# psbH (Photosystem II reaction center protein H), Chlamydomonas reinhardtii

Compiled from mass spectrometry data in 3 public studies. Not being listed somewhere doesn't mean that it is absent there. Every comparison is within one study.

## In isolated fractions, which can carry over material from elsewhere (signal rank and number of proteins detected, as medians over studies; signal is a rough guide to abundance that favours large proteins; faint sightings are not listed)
chloroplasts, thylakoid membranes — #23 of 380 (1 study)
cultured cells, thylakoids — #110 of 2200 (1 study)

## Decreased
high light for 24 h vs normal light — Chlamydomonas reinhardtii cells grown photoautotrophically in TP medium (strains CC-124, CC-125 and CC-4375 IFT46::YFP) — 2.1× (n=12)